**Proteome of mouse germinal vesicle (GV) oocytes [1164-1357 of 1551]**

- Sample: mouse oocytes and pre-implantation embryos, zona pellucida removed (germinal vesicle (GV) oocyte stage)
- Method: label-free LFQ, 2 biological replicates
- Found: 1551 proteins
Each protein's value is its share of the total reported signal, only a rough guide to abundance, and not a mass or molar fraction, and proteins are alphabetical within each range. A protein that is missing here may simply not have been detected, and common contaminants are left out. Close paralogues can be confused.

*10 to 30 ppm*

| Gene name | Protein name |
| --- | --- |
| Abcb6 | ATP-binding cassette sub-family B member 6 |
| Acbd7 | Acyl-CoA-binding domain-containing protein 7 |
| Amacr | Alpha-methylacyl-CoA racemase |
| Atox1 | Copper transport protein ATOX1 |
| Atp1b3 | Sodium/potassium-transporting ATPase subunit beta-3 |
| Atp5if1 | ATPase inhibitor, mitochondrial |
| Camsap3 | Calmodulin-regulated spectrin-associated protein 3 |
| Cars1 | Cysteine--tRNA ligase, cytoplasmic |
| Cbx1 | Chromobox protein homolog 1 |
| Cd2ap | CD2-associated protein |
| Cds1 | Phosphatidate cytidylyltransferase 1 |
| Chmp2a | Charged multivesicular body protein 2a |
| Chmp4b | Charged multivesicular body protein 4b |
| Cobll1 | Cordon-bleu protein-like 1 |
| Ctnna1 | Catenin alpha-1 |
| Ctsd | Cathepsin D |
| Dars1 | Aspartate--tRNA ligase, cytoplasmic |
| Dctn1 | Dynactin subunit 1 |
| Dnpep | Aspartyl aminopeptidase |
| Dpcd | Protein DPCD |
| Dpp3 | Dipeptidyl peptidase 3 |
| Dynlt1 | Dynein light chain Tctex-type 1 |
| Eftud2 | 116 kDa U5 small nuclear ribonucleoprotein component |
| Eif2b2 | Translation initiation factor eIF2B subunit beta |
| Eif3e | Eukaryotic translation initiation factor 3 subunit E |
| Eif4a3 | Eukaryotic initiation factor 4A-III |
| Eif4b | Eukaryotic translation initiation factor 4B |
| Eif4g2 | Eukaryotic translation initiation factor 4 gamma 2 |
| Enpp5 | Ectonucleotide pyrophosphatase/phosphodiesterase family member 5 |
| Fam114a2 | Protein FAM114A2 |
| Fbxo30 | F-box only protein 30 |
| Flii | Protein flightless-1 homolog |
| Fscn1 | Fascin |
| Fv4 | MLV-related proviral Env polyprotein |
| Gcc2 | GRIP and coiled-coil domain-containing protein 2 |
| Glod4 | Glyoxalase domain-containing protein 4 |
| Gmfb | Glia maturation factor beta |
| Gna11/Gna14 | Guanine nucleotide-binding protein subunit alpha-11 |
| Gng12 | Guanine nucleotide-binding protein G(I)/G(S)/G(O) subunit gamma-12 |
| Gorasp2 | Golgi reassembly-stacking protein 2 |
| Grb2 | Growth factor receptor-bound protein 2 |
| Guk1 | Guanylate kinase |
| Hacd3 | Very-long-chain (3R)-3-hydroxyacyl-CoA dehydratase 3 |
| Hectd3 | E3 ubiquitin-protein ligase HECTD3 |
| Hikeshi | Protein Hikeshi |
| Hint3 | Adenosine 5'-monophosphoramidase HINT3 |
| Hnrnpab | Heterogeneous nuclear ribonucleoprotein A/B |
| Hscb | Iron-sulfur cluster co-chaperone protein HscB |
| Hspa2 | Heat shock-related 70 kDa protein 2 |
| Hspbp1 | Hsp70-binding protein 1 |
| Ilf2 | Interleukin enhancer-binding factor 2 |
| Iscu | Iron-sulfur cluster assembly enzyme ISCU |
| Itga6 | Integrin alpha-6 |
| Kit | Mast/stem cell growth factor receptor Kit |
| Kpna7 | Importin subunit alpha-8 |
| Larp4b | La-related protein 4B |
| Ldhd | Probable D-lactate dehydrogenase, mitochondrial |
| Lmna | Prelamin-A/C |
| Lrpprc | Leucine-rich PPR motif-containing protein, mitochondrial |
| Man2c1 | Alpha-mannosidase 2C1 |
| Mat1a | S-adenosylmethionine synthase isoform type-1 |
| Mcm6 | DNA replication licensing factor MCM6 |
| Me1 | NADP-dependent malic enzyme |
| Mfge8 | Lactadherin |
| Mob1b | MOB kinase activator 1B |
| Mtus1 | Microtubule-associated tumor suppressor 1 homolog |
| Mycbp | c-Myc-binding protein |
| Naxd | ATP-dependent (S)-NAD(P)H-hydrate dehydratase |
| Ndufa9 | NADH dehydrogenase [ubiquinone] 1 alpha subcomplex subunit 9, mitochondrial |
| Ndufb8 | NADH dehydrogenase [ubiquinone] 1 beta subcomplex subunit 8, mitochondrial |
| Ndufb9 | NADH dehydrogenase [ubiquinone] 1 beta subcomplex subunit 9 |
| Ndufs2 | NADH dehydrogenase [ubiquinone] iron-sulfur protein 2, mitochondrial |
| Ndufs8 | NADH dehydrogenase [ubiquinone] iron-sulfur protein 8, mitochondrial |
| Nit2 | Omega-amidase NIT2 |
| Nomo1 | BOS complex subunit NOMO1 |
| Nono | Non-POU domain-containing octamer-binding protein |
| Nopchap1 | NOP protein chaperone 1 |
| Nudt7 | Peroxisomal coenzyme A diphosphatase NUDT7 |
| Nup133 | Nuclear pore complex protein Nup133 |
| Oog2 | Oogenesin-2 |
| Oxct1 | Succinyl-CoA:3-ketoacid coenzyme A transferase 1, mitochondrial |
| Pafah1b2 | Platelet-activating factor acetylhydrolase IB subunit alpha2 |
| Parp4 | Protein mono-ADP-ribosyltransferase PARP4 |
| Pde3a | cGMP-inhibited 3',5'-cyclic phosphodiesterase 3A |
| Pdhx | Pyruvate dehydrogenase protein X component, mitochondrial |
| Pdlim1 | PDZ and LIM domain protein 1 |
| Pgm2 | Phosphopentomutase |
| Phf5a | PHD finger-like domain-containing protein 5A |
| Picalm | Phosphatidylinositol-binding clathrin assembly protein |
| Pmm2 | Phosphomannomutase 2 |
| Ppih | Peptidyl-prolyl cis-trans isomerase H |
| Prkag1 | 5'-AMP-activated protein kinase subunit gamma-1 |
| Prkcd | Protein kinase C delta type |
| Prpf19 | Pre-mRNA-processing factor 19 |
| Pter | N-acetyltaurine hydrolase |
| Ptgis | Prostacyclin synthase |
| Ptpa | Serine/threonine-protein phosphatase 2A activator |
| Ptrhd1 | Putative peptidyl-tRNA hydrolase PTRHD1 |
| Rab27a | Ras-related protein Rab-27A |
| Rbbp4 | Histone-binding protein RBBP4 |
| Rnf14 | E3 ubiquitin-protein ligase RNF14 |
| Rpa3 | Replication protein A 14 kDa subunit |
| Rpl7 | Large ribosomal subunit protein uL30 |
| Rps27 | Small ribosomal subunit protein eS27 |
| Rps6ka3 | Ribosomal protein S6 kinase alpha-3 |
| Scamp2 | Secretory carrier-associated membrane protein 2 |
| Sfpq | Splicing factor, proline- and glutamine-rich |
| Slc12a7 | Solute carrier family 12 member 7 |
| Slc16a1 | Monocarboxylate transporter 1 |
| Snrpb/Snrpn | Small nuclear ribonucleoprotein-associated protein B |
| Snrpd1 | Small nuclear ribonucleoprotein Sm D1 |
| Snrpd2 | Small nuclear ribonucleoprotein Sm D2 |
| Spag1 | Sperm-associated antigen 1 |
| Spcs3 | Signal peptidase complex subunit 3 |
| Ssr4 | Translocon-associated protein subunit delta |
| Stx8 | Syntaxin-8 |
| Suclg1 | Succinate--CoA ligase [ADP/GDP-forming] subunit alpha, mitochondrial |
| Syngr3 | Synaptogyrin-3 |
| Tax1bp1 | Tax1-binding protein 1 homolog |
| Tbcc | Tubulin-specific chaperone C |
| Tex264 | Testis-expressed protein 264 homolog |
| Timm50 | Mitochondrial import inner membrane translocase subunit TIM50 |
| Tlr13 | Toll-like receptor 13 |
| Tollip | Toll-interacting protein |
| Tomm70 | Mitochondrial import receptor subunit TOM70 |
| Trappc6b | Trafficking protein particle complex subunit 6B |
| Trim28 | Transcription intermediary factor 1-beta |
| Trip12 | E3 ubiquitin-protein ligase TRIP12 |
| Tsfm | Elongation factor Ts, mitochondrial |
| Tspan14 | Tetraspanin-14 |
| Ttc1 | Tetratricopeptide repeat protein 1 |
| Ttc5 | Tetratricopeptide repeat protein 5 |
| Ube2z | Ubiquitin-conjugating enzyme E2 Z |
| Ube3a | Ubiquitin-protein ligase E3A |
| Uqcc2 | Ubiquinol-cytochrome c reductase complex assembly factor 2 |
| Uqcrq | Cytochrome b-c1 complex subunit 8 |
| Use1 | Vesicle transport protein USE1 |
| Usp30 | Ubiquitin carboxyl-terminal hydrolase 30 |
| Vti1b | Vesicle transport through interaction with t-SNAREs homolog 1B |
| Xrcc6 | X-ray repair cross-complementing protein 6 |
| Ythdf2 | YTH domain-containing family protein 2 |

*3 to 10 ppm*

| Gene name | Name |
| --- | --- |
| Acad10 | Acyl-CoA dehydrogenase family member 10 |
| Acyp1 | Acylphosphatase-1 |
| Ahcyl1 | S-adenosylhomocysteine hydrolase-like protein 1 |
| Alg13 | UDP-N-acetylglucosamine transferase subunit ALG13 |
| Alkbh5 | RNA demethylase ALKBH5 |
| Amn1 | Protein AMN1 homolog |
| Ankrd44 | Serine/threonine-protein phosphatase 6 regulatory ankyrin repeat subunit B |
| Chp1 | Calcineurin B homologous protein 1 |
| Cops7b | COP9 signalosome complex subunit 7b |
| Csnk1a1 | Casein kinase I isoform alpha |
| Ctsb | Cathepsin B |
| Cul2 | Cullin-2 |
| Cyfip1 | Cytoplasmic FMR1-interacting protein 1 |
| Eif4a2 | Eukaryotic initiation factor 4A-II |
| Fermt2 | Fermitin family homolog 2 |
| Fnta | Protein farnesyltransferase/geranylgeranyltransferase type-1 subunit alpha |
| Focad | Focadhesin |
| Gfm1 | Elongation factor G, mitochondrial |
| Golph3 | Golgi phosphoprotein 3 |
| Ifitm3 | Interferon-induced transmembrane protein 3 |
| Igf2r | Cation-independent mannose-6-phosphate receptor |
| Kars1 | Lysine--tRNA ligase |
| Kif14 | Kinesin-like protein KIF14 |
| Mcm2 | DNA replication licensing factor MCM2 |
| Mdm4 | Protein Mdm4 |
| Mtfr1l | Mitochondrial fission regulator 1-like |
| Mtor | Serine/threonine-protein kinase mTOR |
| Naa30 | N-alpha-acetyltransferase 30 |
| Nae1 | NEDD8-activating enzyme E1 regulatory subunit |
| Nkiras1 | NF-kappa-B inhibitor-interacting Ras-like protein 1 |
| Ntpcr | Cancer-related nucleoside-triphosphatase homolog |
| Nudt21 | Cleavage and polyadenylation specificity factor subunit 5 |
| Oosp2 | Oocyte-secreted protein 2 |
| Osbp | Oxysterol-binding protein 1 |
| Pcyox1 | Prenylcysteine oxidase 1 |
| Pls3 | Plastin-3 |
| Por | NADPH--cytochrome P450 reductase |
| Prpf8 | Pre-mRNA-processing-splicing factor 8 |
| Rbmxl1/Rbmx | RNA binding motif protein, X-linked-like-1 |
| Rdh10 | Retinol dehydrogenase 10 |
| Rnf220 | E3 ubiquitin-protein ligase Rnf220 |
| Rpl32 | Large ribosomal subunit protein eL32 |
| Sec22a | Vesicle-trafficking protein SEC22a |
| Snx9 | Sorting nexin-9 |
| Spcs2 | Signal peptidase complex subunit 2 |
| Ssbp1 | Single-stranded DNA-binding protein, mitochondrial |
| Tars1 | Threonine--tRNA ligase 1, cytoplasmic |
| Tenm4 | Teneurin-4 |
| Tln1 | Talin-1 |
| Tmem11 | Transmembrane protein 11, mitochondrial |
| Tra2b | Transformer-2 protein homolog beta |
| Uchl5 | Ubiquitin carboxyl-terminal hydrolase isozyme L5 |
| Vamp8 | Vesicle-associated membrane protein 8 |